# CHLRE_13g573150v5 – 5'-nucleotidase, Chlamydomonas reinhardtii

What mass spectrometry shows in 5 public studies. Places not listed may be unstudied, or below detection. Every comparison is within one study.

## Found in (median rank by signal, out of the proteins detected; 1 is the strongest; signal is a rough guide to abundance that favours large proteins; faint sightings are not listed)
cultured cells — rank 2700 of 7100 (3 studies, 890 to 2800)

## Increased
Chlamydomonas reinhardtii CC-4349 cells grown photoautotrophically; very low CO2 (24 h) vs high CO2, in wild type: 1.6-fold (n=6)

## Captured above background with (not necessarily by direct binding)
anti-HA pull-downs of plastid ribosomes (uL5c-HA) from Chlamydomonas reinhardtii CC-1690 cells vs anti-HA pull-downs from Chlamydomonas reinhardtii CC-1690 cells without HA-tagged protein; uL5c-HA pull-down vs untagged control, both at 25 °C: quantified only in L5-HA 25C (n=3)